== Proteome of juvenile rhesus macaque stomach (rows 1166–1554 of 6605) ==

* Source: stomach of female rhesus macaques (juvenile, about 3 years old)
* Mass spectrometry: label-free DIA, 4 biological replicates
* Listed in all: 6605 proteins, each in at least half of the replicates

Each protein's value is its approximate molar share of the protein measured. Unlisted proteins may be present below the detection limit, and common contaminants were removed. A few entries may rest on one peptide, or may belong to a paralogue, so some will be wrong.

id	accession	name	share (ppm)	detected_in
AP2S1	A0A1D5QDS7	AP-2 complex subunit sigma	56	4/4
RPL32	F7B979	Ribosomal protein L32	56	4/4
MESD	G7MYN0	LRP chaperone MESD	56	4/4
MYH10	A0A1D5QLL7	Myosin-10	56	4/4
EIF4G1	F7GJF3	Eukaryotic translation initiation factor 4 gamma 1	56	4/4
STX7	F7ATP9	Syntaxin-7	56	4/4
NBEA	F6YF98	Neurobeachin	56	4/4
F6QPG9	F6QPG9		56	4/4
F6XR95	F6XR95		56	4/4
A0A1D5QBE1	A0A1D5QBE1		56	4/4
ATP6V1A	F7HT50	V-type proton ATPase catalytic subunit A	56	4/4
HSPA2	G7MYA4	Heat shock-related 70 kDa protein 2	56	4/4
SHOC1	F7FAQ3	Shortage in chiasmata 1	56	4/4
A0A1D5Q4G7	A0A1D5Q4G7		56	4/4
BCAP31	F7ESN9	B-cell receptor-associated protein	56	4/4
TRIM28	F7G9W9	Transcription intermediary factor 1-beta	55	4/4
F7D8B2	F7D8B2		55	4/4
GPX3	A0A1D5QUU6	Glutathione peroxidase	55	4/4
F7F1P8	F7F1P8		55	4/4
AHRR	H9EN72	Programmed cell death protein 6	55	4/4
F7FM98	F7FM98		55	4/4
PSMB7	F7E9M5	Proteasome subunit beta	55	4/4
EGK_18323	G7MYI6	Enhancer of rudimentary homolog	55	4/4
A0A1D5QDQ9	A0A1D5QDQ9		55	4/4
SAMD9	F7HLR5	Sterile alpha motif domain containing 9	55	4/4
BRD4	F7FHI3	Bromodomain containing 4	55	4/4
A0A1D5Q933	A0A1D5Q933		55	4/4
SF3B3	G7NQQ5	Splicing factor 3B subunit 3	55	4/4
EGK_01687	G7MEN0	40S ribosomal protein S25	55	4/4
FKBP4	H9ERN7	peptidylprolyl isomerase	55	4/4
NMRAL1	H9FXL3	NmrA-like family domain-containing protein 1	55	4/4
EGK_14957	G7MPG3	Adenosine 3'-phospho 5'-phosphosulfate transporter 1	55	4/4
EGK_09974	G7NMJ6	NADH dehydrogenase [ubiquinone] 1 alpha subcomplex subunit 11	55	4/4
MAT2B	F6RZ93	Methionine adenosyltransferase 2 subunit beta	55	4/4
A0A1D5Q2R6	A0A1D5Q2R6	Purine rich element binding protein A	55	4/4
SRSF6	H9FYE8	Serine and arginine rich splicing factor 6	55	4/4
A0A1D5Q686	A0A1D5Q686		54	4/4
F7GWY2	F7GWY2		54	4/4
RUVBL2	F6ZUY6	RuvB-like helicase	54	4/4
EGK_18630	G7MWW4	Ig-like domain-containing protein	54	4/4
SCP2	A0A1D5QEZ7	Sterol carrier protein 2	54	4/4
RNASE3	F7GKX7	Eosinophil cationic protein	54	4/4
F7EF31	F7EF31		54	4/4
A0A1D5Q4Q7	A0A1D5Q4Q7		54	4/4
BZW2	F7HNR9	eIF5-mimic protein 1	54	4/4
API5	A0A1D5R2W1	Apoptosis inhibitor 5	54	4/4
CLU	F6S885	Clusterin	54	4/4
STK39	A0A1D5QYW9	non-specific serine/threonine protein kinase	54	4/4
SERPINA3	F6SL79	Alpha-1-antichymotrypsin	54	4/4
ME2	A0A1D5Q5Y2	Malic enzyme	54	4/4
ILF3	F7FLC1	Interleukin enhancer binding factor 3	54	4/4
DERL1	A0A1D5QL17	Derlin	53	4/4
SH3BP1	F6QUV4	SH3 domain binding protein 1	53	4/4
NDUFA12	A0A1D5R6K9	NADH dehydrogenase [ubiquinone] 1 alpha subcomplex subunit 12	53	4/4
EIF3I	H9G180	Eukaryotic translation initiation factor 3 subunit I	53	4/4
RCC1	F7H672	Regulator of chromosome condensation	53	4/4
A0A0H4LHJ3	A0A0H4LHJ3	Immunglobulin light chain variable region	53	3/4
APEX1	F7GIK6	DNA repair nuclease/redox regulator APEX1	53	4/4
EGK_12965	G7NQP0	AP-1 complex subunit gamma	53	4/4
RER1	F7ENZ6	Protein RER1	53	4/4
LPCAT3	G7N5U7	Lysophospholipid acyltransferase 5	53	4/4
A0A1D5QJU5	A0A1D5QJU5		53	4/4
AGL	H9EVF1	Glycogen debranching enzyme	53	4/4
A0A1D5QM64	A0A1D5QM64		53	4/4
TPD52L2	G7N411	Tumor protein D54 isoform a	53	4/4
MAT2A	H9FUH5	S-adenosylmethionine synthase	53	4/4
F6V6S9	F6V6S9		52	4/4
F7GF27	F7GF27		52	4/4
A0A1D5RIA2	A0A1D5RIA2		52	4/4
FKBP1A	F6XMD4	peptidylprolyl isomerase	52	4/4
RAB31	F6U587	RAB31, member RAS onco family	52	4/4
A0A1D5Q0D8	A0A1D5Q0D8		52	4/4
A0A1D5QL88	A0A1D5QL88		52	4/4
IVD	A0A1D5Q8G6	Isovaleryl-CoA dehydrogenase, mitochondrial	52	4/4
VPS29	A0A1D5QIR8	Vacuolar protein sorting-associated protein 29	52	4/4
KPNB1	H9EP23	Importin subunit beta-1	52	4/4
U2SURP	F7H294	U2 snRNP-associated SURP motif-containing protein	52	4/4
A0A1D5Q0P6	A0A1D5Q0P6		52	4/4
GRB2	G7NGP6	Growth factor receptor-bound protein 2	52	4/4
GPX2	A0A1D5R361	Glutathione peroxidase	52	4/4
F7EFW1	F7EFW1	Ectonucleoside triphosphate diphosphohydrolase 1	52	4/4
MICALL2	F7E845	MICAL like 2	51	4/4
TMEM33	F7H2H1	Transmembrane protein 33	51	4/4
CEPT1	F7HL54	Choline/ethanolaminephosphotransferase 1	51	4/4
PREP	F6ZLE6	Prolyl endopeptidase	51	4/4
APOD	F7FST1	Apolipoprotein D	51	4/4
FKBP5	G7MRT5	peptidylprolyl isomerase	51	4/4
VTN	F6SSW9	Vitronectin	51	4/4
NDUFB8	H9F2F5	NADH dehydrogenase [ubiquinone] 1 beta subcomplex subunit 8, mitochondrial	51	4/4
MYOF	F7EFN9	Myoferlin	51	4/4
A0A1D5RDY2	A0A1D5RDY2		51	4/4
FAHD2A	H9FV51	Fumarylacetoacetate hydrolase domain containing 2A	51	4/4
CHMP1B	H9EQ92	Charged multivesicular body protein 1b	51	4/4
Mamu-E	A5Z1S8	MHC class I antigen	51	4/4
HSD17B11	F6R2R6	Estradiol 17-beta-dehydrogenase 11	51	4/4
CHMP5	A0A1D5Q4W1	Charged multivesicular body protein 5	51	4/4
ENAH	A0A1D5RDQ7	Protein enabled homolog	51	4/4
CYSTM1	F6YFX0	Cysteine-rich and transmembrane domain-containing protein 1	51	4/4
F7BZC6	F7BZC6		51	4/4
GPX4	A0A1D5Q3A0	Glutathione peroxidase	50	4/4
GNAI3	F6VL43	G protein subunit alpha i3	50	4/4
LPP	A0A1D5RF40	LIM domain containing preferred translocation partner in lipoma	50	4/4
ESYT2	A0A1D5QLN6	Extended synaptotagmin-2	50	4/4
KIF5B	G7N1U0	Kinesin-like protein	50	4/4
EIF3F	F6V6M4	Eukaryotic translation initiation factor 3 subunit F	50	4/4
EGK_03765	G7N795	Integrin alpha-7	50	4/4
NME3	H9ELS8	Nucleoside diphosphate kinase	50	4/4
NIPSNAP1	H9G114	Nipsnap homolog 1	50	4/4
PSMD11	G7NGU5	26S proteasome non-ATPase regulatory subunit 11	50	4/4
PREB	F6PQ58	Prolactin regulatory element-binding protein	50	4/4
TJP2	A0A1D5Q924	Tight junction protein 2	50	4/4
CYB5B	A0A1D5QJT8	Cytochrome b5 type B	50	4/4
ATP2B1	F7E3S4	Calcium-transporting ATPase	50	4/4
B4GALT1	F6WPI5	Beta-1,4-galactosyltransferase	50	4/4
A0A1D5QQR3	A0A1D5QQR3		50	4/4
GSS	F7EMC7	Glutathione synthetase	50	4/4
CHURC1	A0A1D5RA12	Protein Churchill	49	2/4
EGK_12872	G7NQ39	Carboxylic ester hydrolase	49	4/4
SHMT2	A0A1D5RKP0	Serine hydroxymethyltransferase	49	4/4
C9	F7GRY2	Complement component C9	49	4/4
PRPF8	G7NHM1	Pre-mRNA-processing-splicing factor 8	49	4/4
SERPINB6	A0A1D5QMN6	Serpin B6	49	4/4
CD74	F7E9S4	Ia antigen-associated invariant chain	49	4/4
EGK_16508	G7MTS6	Actin, cytoplasmic 1	49	4/4
PCNA	F6ZD63	DNA sliding clamp PCNA	49	4/4
CAMK2G	F7FD93	calcium/calmodulin-dependent protein kinase	49	4/4
CKAP4	I0FNS0	Cytoskeleton-associated protein 4	49	4/4
F6PUT7	F6PUT7		49	4/4
EGK_02056	G7MFK0	Saccharopine dehydrogenase-like oxidoreductase	49	4/4
ACAT2	F6TAZ6	Acetyl-CoA acetyltransferase 2	49	4/4
THEM6	I2CUF3	Protein THEM6	49	4/4
RBBP9	A0A1D5QWQ3	Serine hydrolase RBBP9	49	4/4
AP1M2	H9H3V4	AP-1 complex subunit mu-2	49	4/4
CDC37	A0A1D5RA77	Hsp90 co-chaperone Cdc37	49	4/4
OXSR1	A0A1D5R0F4	Serine/threonine-protein kinase OSR1	49	4/4
POR	A0A1D5Q4C0	NADPH--cytochrome P450 reductase	49	4/4
EGK_18824	G7N0U3	Glutathione reductase	49	4/4
EIF3B	F6RP77	Eukaryotic translation initiation factor 3 subunit B	49	4/4
CP	F7GFB4	Ceruloplasmin	49	4/4
ATP6V1B2	F7GLJ4	Vacuolar proton pump subunit B	49	4/4
ACSL1	G7MSE1	Long-chain-fatty-acid--CoA ligase	49	4/4
NAGA	A0A1D5R1R4	Alpha-galactosidase	48	4/4
NPTN	F6YT38	Neuroplastin	48	4/4
CYP27A1	F7HD06	Cytochrome P450 family 27 subfamily A member 1	48	4/4
F6WLV7	F6WLV7		48	4/4
EGK_09507	G7NK86	AFG3-like protein 2	48	4/4
EGK_20384	G7NSZ6	Peptidyl-prolyl cis-trans isomerase D	48	4/4
A0A1D5Q4F9	A0A1D5Q4F9		48	4/4
PPP3CA	F6Q932	Serine/threonine-protein phosphatase	48	4/4
RBBP4	A0A1D5RC03	RB binding protein 4, chromatin remodeling factor	48	4/4
LOC100425930	F7DRM2	Tryptase delta 1	48	4/4
RBM8A	F7GPQ9	RNA-binding protein 8A	48	4/4
CLEC3B	F6T0W5	C-type lectin domain family 3 member B	48	4/4
GSTM3	F7H5D7	Glutathione S-transferase	48	4/4
A0A1D5R4N2	A0A1D5R4N2		48	4/4
EGK_13188	G7MMH7	Protein KNP-I	48	4/4
EGK_17531	G7MXJ7	Disintegrin and metalloproteinase domain-containing protein 10	48	4/4
PLD3	F6W2K4	5'-3' exonuclease PLD3	48	4/4
F7HI62	F7HI62	Microtubule-associated proteins 1A/1B light chain 3B	48	4/4
TENT2	F6PQE7	polynucleotide adenylyltransferase	48	4/4
PFN2	H9ENP0	Profilin	47	4/4
H1FX	H9YV41	Histone H1x	47	4/4
CASP6	F7GYT8	Caspase-6	47	4/4
COPG2	F6S6K6	Coatomer subunit gamma	47	4/4
A0A1D5Q3F3	A0A1D5Q3F3		47	4/4
AIMP2	G7MNN1	Aminoacyl tRNA synthase complex-interacting multifunctional protein 2	47	4/4
A0A1D5Q909	A0A1D5Q909		47	4/4
ALYREF	A0A1D5Q4N1	Aly/REF export factor	47	4/4
HMGCL	H9Z8B6	Hydroxymethylglutaryl-CoA lyase, mitochondrial	47	4/4
A0A1D5RH63	A0A1D5RH63		47	4/4
F11R	F6V2A5	Junctional adhesion molecule A	47	4/4
G3BP1	F7GTP0	Ras GTPase-activating protein-binding protein 1	47	4/4
CLTCL1	A0A1D5RG48	Clathrin heavy chain	47	4/4
TROVE2	H9ZCS7	RNA-binding protein RO60	47	4/4
GIMAP4	F6W7B1	GTPase, IMAP family member 4	47	4/4
SLC25A13	A0A1D5QP46	Electrogenic aspartate/glutamate antiporter SLC25A13, mitochondrial	47	4/4
A0A1D5QEX4	A0A1D5QEX4		47	4/4
PTCD2	H9F309	Pentatricopeptide repeat-containing protein 2, mitochondrial	47	4/4
A0A1D5QQV1	A0A1D5QQV1		47	3/4
ECHDC1	F7GUC9	Ethylmalonyl-CoA decarboxylase	47	4/4
LBR	F7EBC6	Delta(14)-sterol reductase LBR	47	4/4
NAP1L4	A0A1D5R076	Nucleosome assembly protein 1 like 4	47	4/4
SLC25A1	A0A1D5RH47	Tricarboxylate transport protein, mitochondrial	46	4/4
GSTM4	H9EYD9	Glutathione S-transferase	46	4/4
LSM7	F6YRH7	U6 snRNA-associated Sm-like protein LSm7	46	4/4
KHDRBS1	H9EMX6	KH domain-containing, RNA-binding, signal transduction-associated protein 1	46	4/4
GNAQ	H9FT55	Guanine nucleotide-binding protein subunit alpha	46	4/4
A0A1D5Q8V1	A0A1D5Q8V1		46	4/4
ANXA3	F6Z8Y2	Annexin	46	4/4
BCAT2	F6ZG30	Branched-chain-amino-acid aminotransferase	46	4/4
PMM2	A0A1D5QBK6	Phosphomannomutase	46	4/4
CMA1	F6SAJ2	Chymase	46	4/4
BCAS1	A0A1D5Q6D0	Brain enriched myelin associated protein 1	46	4/4
ND5	A0A088CFX4	NADH-ubiquinone oxidoreductase chain 5	46	4/4
A0A1D5QTZ3	A0A1D5QTZ3		46	4/4
F7BA07	F7BA07		46	4/4
OTUB1	H9FBH2	Ubiquitin thioesterase OTUB1	46	4/4
CASP3	H9G0F5	Caspase-3	46	4/4
A0A1D5QBE0	A0A1D5QBE0		45	4/4
F6WHL1	F6WHL1		45	4/4
GALNT3	F6R689	Polypeptide N-acetylgalactosaminyltransferase	45	4/4
EGK_14800	G7MRR6	High mobility group protein HMG-I/HMG-Y	45	4/4
GM2A	A0A1D5RJB7	Ganglioside GM2 activator	45	4/4
A0A0H4LDP9	A0A0H4LDP9	Immunglobulin light chain variable region	45	4/4
HDGFL2	A0A1D5QH77	Hepatoma-derived growth factor-related protein 2	45	4/4
A0A1D5QWM5	A0A1D5QWM5		45	4/4
TRAP1	F7EHQ6	Heat shock protein 75 kDa, mitochondrial	45	4/4
A0A0H4LFI5	A0A0H4LFI5	Immunglobulin light chain variable region	45	4/4
ANP32B	A0A1D5Q4B1	Acidic leucine-rich nuclear phosphoprotein 32 family member	45	4/4
A0A1D5Q3R0	A0A1D5Q3R0		45	4/4
TPD52	A0A1D5QCF3	Tumor protein D52	45	4/4
EGK_16447	G7MV54	Complement component C7	45	4/4
PAPSS1	F7GNZ7	Bifunctional 3'-phosphoadenosine 5'-phosphosulfate synthase 1	45	4/4
NHERF1	F6TPX1	Na(+)/H(+) exchange regulatory cofactor NHE-RF1	45	4/4
GLRX3	F7HH37	Glutaredoxin-3	45	4/4
SCFD1	F7CB41	Sec1 family domain-containing protein 1	45	4/4
LOC720399	F7HJP6	3-keto-steroid reductase/17-beta-hydroxysteroid dehydrogenase 7	44	4/4
EGK_12173	G7MK02	Dynein light intermediate chain	44	4/4
XPO1	F6ZZ03	Exportin-1	44	4/4
PTBP2	H9FXV6	Polypyrimidine tract-binding protein 2	44	4/4
EGK_09713	G7NKS1	Asparagine--tRNA ligase, cytoplasmic	44	4/4
BACE2	F6YNJ7	Beta-secretase 2	44	4/4
UGT1A1	F6RVD4	UDP-glucuronosyltransferase	44	4/4
VMA21	F7FG76	Vacuolar ATPase assembly integral membrane protein VMA21	44	4/4
IARS2	F7CVI4	Isoleucine--tRNA ligase, mitochondrial	44	4/4
PUF60	F7FN20	Poly(U)-binding-splicing factor PUF60	44	4/4
GALNT7	F6ZUC7	Polypeptide N-acetylgalactosaminyltransferase	44	4/4
PRPH	F7GW66	Vimentin	44	4/4
FERMT3	F6T960	FERM domain containing kindlin 3	44	4/4
UBE2M	F6Z6D4	NEDD8-conjugating enzyme UBC12	44	4/4
F7CSP8	F7CSP8		44	4/4
UFM1	F6VE95	Ubiquitin-fold modifier 1	44	4/4
F6TZC2	F6TZC2		44	4/4
RNASE6	F7G6N3	Ribonuclease K6	44	4/4
ATAD2B	A0A1D5Q4M6	ATPase family AAA domain containing 2B	44	4/4
SORBS3	F7BB11	Vinexin	44	4/4
A0A1D5QGI9	A0A1D5QGI9		44	4/4
LOC702125	F7G6G0	AAA+ ATPase domain-containing protein	44	4/4
A0A1D5Q0S1	A0A1D5Q0S1		43	4/4
VWA1	H9FYK6	von Willebrand factor A domain-containing protein 1	43	4/4
CISD2	F6URX4	CDGSH iron-sulfur domain-containing protein 2	43	4/4
MCTS1	H9EQ13	Malignant T-cell-amplified sequence	43	4/4
EDF1	F7DDM7	Endothelial differentiation-related factor 1	43	4/4
EGK_08060	G7NI38	Mitochondrial 2-oxoglutarate/malate carrier protein	43	4/4
ACOT4	A0A1D5RFZ2	palmitoyl-CoA hydrolase	43	4/4
UPF1	A0A1D5Q6X2	Regulator of nonsense transcripts 1	43	4/4
ERO1A	A0A1D5QIC4	ERO1-like protein alpha	43	4/4
F6XR64	F6XR64		43	4/4
EGK_14797	G7MRR3	Man1/Src1-like C-terminal domain-containing protein	43	4/4
DCXR	H9EWZ4	L-xylulose reductase	43	4/4
SLC12A2	H9FYQ0	Solute carrier family 12 member 2	43	4/4
FUT1	Q9TUD2	L-Fucosyltransferase	43	4/4
TECR	H9F221	Very-long-chain enoyl-CoA reductase	43	4/4
IMPA1	A0A1D5R7P5	Inositol-1-monophosphatase	43	4/4
SFN	G7MHX1	14-3-3 protein sigma	43	4/4
ABI3BP	F7HFX2	ABI family member 3 binding protein	43	4/4
ARHGEF28	A0A1D5QXE6	Rho guanine nucleotide exchange factor 28	43	4/4
LSP1	A0A1D5QLA7	Lymphocyte specific protein 1	43	4/4
EGK_05469	G7NAE3	Mannosyl-oligosaccharide glucosidase	43	4/4
LIN7C	F7DL15	Protein lin-7 homolog	43	4/4
EPB41L2	F7BWK5	Erythrocyte membrane protein band 4.1 like 2	43	4/4
A0A1D5QG32	A0A1D5QG32		43	4/4
GARS1	H9FSS9	Glycine--tRNA ligase	43	4/4
A0A1D5RA11	A0A1D5RA11		43	4/4
EGK_04526	G7N8A5	PDZ GRASP-type domain-containing protein	42	4/4
A0A1D5QS32	A0A1D5QS32		42	4/4
EGK_10683	G7NLL9	Hormone-sensitive lipase	42	4/4
SNRPE	F7GRR5	Small nuclear ribonucleoprotein E	42	4/4
A0A1D5QWP0	A0A1D5QWP0		42	2/4
PCK2	F7E8L2	Phosphoenolpyruvate carboxykinase [GTP], mitochondrial	42	4/4
CZIB	F6SJD2	CXXC motif containing zinc binding protein	42	4/4
Mamu-DPB1	A0A0M7B5C6	MHC class II protein	42	4/4
A0A1D5QB71	A0A1D5QB71		42	4/4
SF3A3	G7MFY2	Splicing factor 3A subunit 3	42	4/4
PLCD1	G7MJ18	Phospholipase C delta 1	42	4/4
RBPMS	F6YR70	RNA binding protein, mRNA processing factor	42	4/4
RAB8B	F6YAL9	small monomeric GTPase	42	4/4
DDAH1	F7HB67	Dimethylarginine dimethylaminohydrolase 1	42	4/4
DENR	H9G148	Density-regulated protein	42	4/4
SURF4	F6Z001	Surfeit locus protein 4	42	4/4
PPP1R8	F6V089	Syntaxin-12	42	4/4
EFTUD2	G7NIZ0	116 kDa U5 small nuclear ribonucleoprotein component	42	4/4
BTK	F7BGN5	Mitochondrial import inner membrane translocase subunit	42	4/4
A0A1D5RJN2	A0A1D5RJN2		42	4/4
SLC25A12	F7F2U3	Calcium-binding mitochondrial carrier protein Aralar1	42	4/4
RAB10	G7N9K6	small monomeric GTPase	42	4/4
LETM1	A0A1D5QZE9	Mitochondrial proton/calcium exchanger protein	42	4/4
F7EGP4	F7EGP4		42	4/4
EGK_17110	G7MVU9	Arginine--tRNA ligase, cytoplasmic	42	4/4
DNAJB1	H9FTU6	DnaJ heat shock protein family (Hsp40) member B1	42	4/4
FSCN1	F7EX32	Fascin	42	4/4
DNM3	F7FCG5	Dynamin-3	42	4/4
UBQLN1	G7NGE8	Ubiquilin 1	42	4/4
EGK_17651	G7MY48	Pyruvate kinase	42	4/4
ITIH2	F7A9T8	Inter-alpha-trypsin inhibitor heavy chain 2	41	4/4
CMAS	F7H7Q2	N-acylneuraminate cytidylyltransferase	41	4/4
STRBP	F6W6A5	Spermatid perinuclear RNA-binding protein	41	4/4
MYO5B	A0A1D5QVM8	Unconventional myosin-Vb	41	4/4
SELENOH	F7HSQ4	Selenoprotein H	41	4/4
TFG	F7HHW2	Protein TFG isoform 1	41	4/4
EGK_01892	G7MF61	Torsin-1A-interacting protein 1	41	4/4
FARSB	H9ESI1	Phenylalanine--tRNA ligase beta subunit	41	4/4
ITGA5	F7GXE0	Integrin alpha-5	41	4/4
A0A1D5QY25	A0A1D5QY25		41	4/4
PYGM	F6Z728	Alpha-1,4 glucan phosphorylase	41	4/4
CPSF7	A0A1D5QDE6	Cleavage and polyadenylation specificity factor subunit 7	41	4/4
PDE12	F6ZR60	2',5'-phosphodiesterase 12	41	4/4
EGK_07118	G7ND69	Thymocyte nuclear protein 1	41	4/4
EGK_03043	G7N3V1	ER lumen protein-retaining receptor	41	4/4
PGM3	F7FDZ2	Phosphoacetylglucosamine mutase	41	4/4
VAPB	F7ATW4	VAMP associated protein B and C	41	4/4
A0A1D5QTJ0	A0A1D5QTJ0		41	4/4
SMG9	F6Z1W2	Nonsense-mediated mRNA decay factor SMG9	40	4/4
DZIP1L	F6QQ20	DAZ interacting zinc finger protein 1 like	40	4/4
F7GWU2	F7GWU2		40	4/4
CLINT1	F7B3Z0	Clathrin interactor 1	40	4/4
A0A1D5QSP8	A0A1D5QSP8		40	4/4
UFC1	H9ELX9	Ubiquitin-fold modifier-conjugating enzyme 1	40	4/4
SEC11C	A0A1D5RIY6	Signal peptidase complex catalytic subunit SEC11	40	4/4
TINF2	A0A1D5RB17	Magnesium-dependent phosphatase 1	40	4/4
LDHD	F7HT65	Probable D-lactate dehydrogenase, mitochondrial	40	4/4
GSTZ1	F6PW84	Maleylacetoacetate isomerase	40	4/4
A0A1D5RED0	A0A1D5RED0		40	4/4
HDHD2	H9EV26	Haloacid dehalogenase-like hydrolase domain-containing protein 2	40	4/4
SSRP1	F7E0V3	FACT complex subunit SSRP1	40	4/4
EGK_14564	G7MR41	Histone H2B	40	4/4
SERPINB1	A0A1D5RIS2	Leukocyte elastase inhibitor	40	4/4
F7C0H2	F7C0H2		39	4/4
THOP1	F7FGE8	Thimet oligopeptidase	39	4/4
SBDS	G7MP28	Ribosome maturation protein SBDS	39	4/4
BAG2	F7DMF0	BAG family molecular chaperone regulator 2	39	4/4
A0A1D5QQ74	A0A1D5QQ74		39	4/4
F7EYE7	F7EYE7		39	4/4
F7HKV9	F7HKV9		39	4/4
F1D882	F1D882	Anti-quaternary epitope monoclonal antibody heavy chain	39	4/4
EGK_00506	G7MI89	Tyrosine-protein kinase	39	4/4
EFEMP1	G7NA36	EGF-containing fibulin-like extracellular matrix protein 1	39	4/4
PAK1	H9EM79	non-specific serine/threonine protein kinase	39	4/4
NDUFB3	F6VFX1	NADH dehydrogenase [ubiquinone] 1 beta subcomplex subunit 3	39	4/4
MGAT2	G7MXP7	Alpha-1,6-mannosyl-glycoprotein 2-beta-N-acetylglucosaminyltransferase	39	4/4
UMPS	F7H6L5	Uridine 5'-monophosphate synthase	39	4/4
A0A1D5QW71	A0A1D5QW71		39	4/4
F7HUG4	F7HUG4		39	4/4
LOC114669765	F6X606	Sulfotransferase	39	4/4
IDH3G	A0A1D5QTA6	Isocitrate dehydrogenase [NAD] subunit, mitochondrial	39	4/4
A0A1D5Q2L0	A0A1D5Q2L0		39	4/4
F7HPF0	F7HPF0		39	4/4
LSM6	F7GFC7	U6 snRNA-associated Sm-like protein LSm6	39	4/4
EGK_09938	G7NLX0	Endophilin-A2	39	4/4
SDF2L1	B9VV08	SDF2L1	39	4/4
SAFB2	A0A1D5R145	Scaffold attachment factor B2	39	4/4
MPDU1	F6ZDI5	Mannose-P-dolichol utilization defect 1 protein	38	4/4
MTPN	F7H568	Myotrophin	38	4/4
GLB1	A0A1D5QY12	Beta-galactosidase	38	4/4
KIF13B	A0A1D5QZE6	Kinesin family member 13B	38	4/4
SEPTIN6	F6TJ60	Septin	38	4/4
CRK	H9FQ57	Adapter molecule crk	38	4/4
PFKP	H9YX92	ATP-dependent 6-phosphofructokinase	38	4/4
F7GXQ7	F7GXQ7		38	4/4
A0A1D5QAP9	A0A1D5QAP9		38	4/4
PDCD5	F6S8R2	Programmed cell death protein 5	38	4/4
SAMM50	A0A1D5R0W5	SAMM50 sorting and assembly machinery component	38	4/4
A0A1D5QR02	A0A1D5QR02		38	4/4
TNFAIP8L2	F7AZH6	Tumor necrosis factor alpha-induced protein 8-like protein 2	38	4/4
DCTN1	A0A1D5R4E5	Dynactin subunit 1	38	4/4
AGR3	F7FV11	Anterior gradient 3, protein disulphide isomerase family member	38	4/4
GLUL	F7CAM5	Glutamine synthetase	38	4/4
LRP1	H9EMK7	Prolow-density lipoprotein receptor-related protein 1	38	4/4
NAPRT	F7GRT0	Nicotinate phosphoribosyltransferase	38	4/4
GALK1	F7DF76	Galactokinase	38	4/4
DPM1	F7H498	Dolichol-phosphate mannosyltransferase subunit 1	38	4/4
ACTN2	F7GBD5	F-actin cross-linking protein	38	4/4
A0A1D5R208	A0A1D5R208		38	4/4
CDH13	A0A1D5QWS5	Cadherin-13	38	4/4
ALCAM	A0A1D5R7P2	CD166 antigen	38	4/4
DBNL	H9FTD9	Drebrin-like protein	38	4/4
CD2AP	F7ELX5	CD2 associated protein	38	4/4
G7NR15	G7NR15		37	4/4
COX7C	A0A1D5QG74	Cytochrome c oxidase subunit 7C, mitochondrial	37	4/4
A0A0H4LVA9	A0A0H4LVA9	Immunglobulin light chain variable region	37	4/4
A0A1D5R3Z1	A0A1D5R3Z1		37	4/4
DHRS1	F6TF03	Dehydrogenase/reductase SDR family member 1	37	4/4
SP100	A0A1D5QRI0	SP100 nuclear antigen	37	4/4
A0A1D5R9T9	A0A1D5R9T9		37	4/4
HPCAL1	F6ZAW8	Hippocalcin-like protein 1	37	4/4
SAP18	F7CXR4	Histone deacetylase complex subunit SAP18	37	4/4
A0A1D5Q088	A0A1D5Q088		37	4/4
ADK	A0A1D5QBD6	Adenosine kinase	37	4/4
RCC2	H9ZB97	Protein RCC2	37	4/4